Gallus gallus U2AF1 U2snRNP auxiliary factor small subunit [Q98SE2]

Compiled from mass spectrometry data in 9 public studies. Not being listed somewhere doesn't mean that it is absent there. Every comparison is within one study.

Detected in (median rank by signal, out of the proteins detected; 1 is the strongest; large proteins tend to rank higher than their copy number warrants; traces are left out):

  chondrogenic micromass culture  rank 210 of 5900 (1 study)
  brain  rank 820 of 6300 (1 study)
  DT40 cells  rank 960 of 5100 (2 studies, 580 to 1300)
  midbrain  rank 1200 of 5800 (1 study)
  liver  rank 1300 of 5300 (1 study)
  embryonic fibroblasts  rank 1000 of 2300 (1 study)
  bursa of Fabricius (Gallus gallus with Reticuloendotheliosis virus)  rank 2900 of 5600 (1 study)

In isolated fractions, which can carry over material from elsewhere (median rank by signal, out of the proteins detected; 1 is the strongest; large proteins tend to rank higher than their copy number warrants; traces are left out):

  DT40 cells, chromatin  rank 130 of 4200 (1 study)

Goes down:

  day 15 vs day 1 of chondrogenic culture — chondrogenic micromass cultures from chicken embryonic limb bud chondroprogenitor cells — 1.8-fold (n=3)
  day 6 vs day 1 of chondrogenic culture — chondrogenic micromass cultures from chicken embryonic limb bud chondroprogenitor cells — 2.3-fold (n=3)

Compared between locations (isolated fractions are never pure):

  migrasomes (collagen) vs cell body — Gallus gallus embryo cells — 2-fold lower (n=3)
  migrasomes (trypsin) vs cell body — Gallus gallus embryo cells — 2.1-fold lower (n=2)